**kin-1 (cAMP-dependent protein kinase catalytic subunit) in Caenorhabditis elegans**

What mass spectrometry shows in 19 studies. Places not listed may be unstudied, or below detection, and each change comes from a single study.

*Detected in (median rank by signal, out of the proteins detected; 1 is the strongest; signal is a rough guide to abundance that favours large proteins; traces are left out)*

- L4 larva	no. 1200 of 6000 (1 study)
- dauer larva	no. 910 of 3100 (1 study)
- young adult	no. 1300 of 5200 (2 studies)
- adult worm	no. 910 of 2100 (1 study)
- whole body	no. 1600 of 5200 (6 studies, 840 to 2200)
- whole organism	no. 1500 of 4500 (4 studies, 960 to 2500)
- gravid adult	no. 1300 of 3400 (1 study)
- whole animal	no. 1500 of 4700 (2 studies, 1400 to 1600)
- larva	no. 1500 of 3300 (1 study)
- intestine	no. 1500 of 2200 (1 study)

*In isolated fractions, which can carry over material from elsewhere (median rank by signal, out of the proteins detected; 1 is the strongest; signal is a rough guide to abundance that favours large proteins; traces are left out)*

- whole-animal lysate, soluble fraction	no. 1000 of 4000 (1 study)
- L4 larva, mitochondria	no. 1400 of 5900 (1 study)

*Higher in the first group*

- single whole adult Caenorhabditis elegans worms | adult day 5 vs adult day 1 | 1.6-fold (n=11)

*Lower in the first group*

- whole daf-2(e1370) mutant Caenorhabditis elegans larvae | L3 larvae (exiting dauer) vs dauer larvae | 3-fold (n=3)

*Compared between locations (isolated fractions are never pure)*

- Caenorhabditis elegans | gonad vs intestine, single-worm tissue | quantified only in intestine, 1 worm (n=6)